**Equus caballus EQMCE1 (Isoform of A0A3Q2GX72, MHC class I antigen 3.7)**

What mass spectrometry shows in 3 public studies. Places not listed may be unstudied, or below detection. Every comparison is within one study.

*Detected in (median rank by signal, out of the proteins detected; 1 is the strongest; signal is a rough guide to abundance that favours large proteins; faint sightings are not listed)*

  common digital extensor tendon  rank 330 of 3800 (1 study)
  deep digital flexor tendon  rank 340 of 3900 (1 study)
  superficial digital flexor tendon  rank 380 of 4600 (1 study)
  right atrium  rank 1500 of 3000 (1 study)
  left atrium  rank 1500 of 2800 (2 studies, 1400 to 1600)
  left ventricle  rank 1700 of 2700 (1 study)